**Sorting nexin (I79_009486) in Cricetulus griseus [G3HFW9]**

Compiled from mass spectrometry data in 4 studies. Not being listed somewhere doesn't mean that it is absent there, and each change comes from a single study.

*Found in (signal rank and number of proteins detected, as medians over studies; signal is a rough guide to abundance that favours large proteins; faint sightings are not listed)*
• CHO-K1 cells; no. 1000 of 4400 (3 studies, 850 to 2300)
• CHO-K1GS cells; no. 1300 of 4700 (1 study)

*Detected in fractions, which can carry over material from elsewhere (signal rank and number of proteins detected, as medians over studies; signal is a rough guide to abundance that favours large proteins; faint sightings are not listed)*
• CHO cells, subcellular fractions pooled; no. 1400 of 4600 (1 study)